# CAPN14, Calpain-14, Homo sapiens [A8MX76]

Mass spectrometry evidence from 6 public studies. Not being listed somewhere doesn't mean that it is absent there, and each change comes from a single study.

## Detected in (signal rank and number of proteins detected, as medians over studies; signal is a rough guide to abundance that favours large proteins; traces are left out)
* esophagus: rank 700 of 1900 (3 studies, 290 to 3000)
* esophageal epithelium: rank 1400 of 2500 (1 study)

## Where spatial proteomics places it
* nucleus: HEK293 cells

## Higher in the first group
* active eosinophilic esophagitis vs controls without active disease — esophageal biopsies from people — 3.9-fold (n=15)

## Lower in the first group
* eosinophilic esophagitis vs healthy control — esophageal epithelial biopsies from adults — 1.8-fold (n=10)